# Plasmodium falciparum PF3D7_0916200 (Uncharacterized protein)

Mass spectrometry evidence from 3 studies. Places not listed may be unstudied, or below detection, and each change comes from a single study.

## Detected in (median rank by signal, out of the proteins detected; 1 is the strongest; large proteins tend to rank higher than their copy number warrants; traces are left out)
* cultured cells: rank 2400 of 3500 (1 study)
* asexual blood stage (Plasmodium falciparum with Homo sapiens): rank 3100 of 5900 (1 study)
* gametocytes: rank 2800 of 4300 (1 study)